**PPP1R27 Protein phosphatase 1 regulatory subunit 27 in Homo sapiens [Q86WC6]**

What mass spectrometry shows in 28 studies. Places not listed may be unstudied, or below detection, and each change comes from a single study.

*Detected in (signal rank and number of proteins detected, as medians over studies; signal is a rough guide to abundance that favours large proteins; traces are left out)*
- MM6 cells | no. 1100 of 5900 (1 study)
- Mono-Mac-6 cells | no. 1200 of 6000 (1 study)
- ML-2 cells | no. 1300 of 5800 (1 study)
- SIG-M5 cells | no. 1400 of 5800 (1 study)
- OCI-AML2 cells | no. 1500 of 6100 (1 study)
- MOLM-13 cells | no. 1500 of 5800 (3 studies, 970 to 2500)
- EOL-1 cells | no. 1700 of 5900 (1 study)
- skeletal muscle | no. 1500 of 2900 (4 studies, 790 to 2000)
- skeletal muscle fibers | no. 1300 of 2100 (2 studies, 1200 to 1300)
- MV4-11 cells | no. 2700 of 6700 (4 studies, 2100 to 2800)
- THP-1 cells | no. 2800 of 6100 (8 studies, middle half 2400 to 3100)
- soleus muscle | no. 2700 of 5800 (1 study)
- PL-21 cells | no. 2800 of 5700 (1 study)
- AML cells | no. 2900 of 6200 (2 studies, 1900 to 3900)
- HL-60 cells | no. 2900 of 5700 (3 studies, 1700 to 3900)
- OCI-AML3 cells | no. 3300 of 6000 (1 study)

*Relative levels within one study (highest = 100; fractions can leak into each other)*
- THP-1 cells 100, MM6 cells 90, Mono-Mac-6 cells 75, ML-2 cells 64, down to PLB-985 cells 1
- NOMO-1 cells 100

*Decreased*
- human HL-60 acute myeloid leukemia cells; venetoclax-azacitidine resistant subline vs parental: 3.7× (n=4)
- human MOLM-14 acute myeloid leukemia cells; 100 nM crenolanib vs DMSO control: 1.8× (n=3)
- human MOLM-14 acute myeloid leukemia cells; crenolanib plus HPI-1 combination vs DMSO control: 1.6× (n=3)
- vastus lateralis skeletal muscle of adult women; long-term endurance training vs untrained, in women: 1.5× (n=8)
- human THP-1 cells; Semliki Forest virus infection vs mock: 2.3× (n=4)
- human THP-1 cells; DYRK1A inhibitor SM13797 (24 h) vs DMSO: 1.5× (n=3)
- PMA-differentiated human THP-1 macrophages vs human THP-1 cells; PMA-differentiated M0 macrophages vs undifferentiated THP-1 monocytes: quantified only in THP-1 monocytes (n=3)
- human WERI-RB1 retinoblastoma cells; etoposide-resistant WERI-ETOR vs parental WERI-RB1: 2.3× (n=5)

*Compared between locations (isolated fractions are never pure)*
- Homo sapiens skeletal muscle; type II vs type I fibers, before training: 1.7× higher (n=12)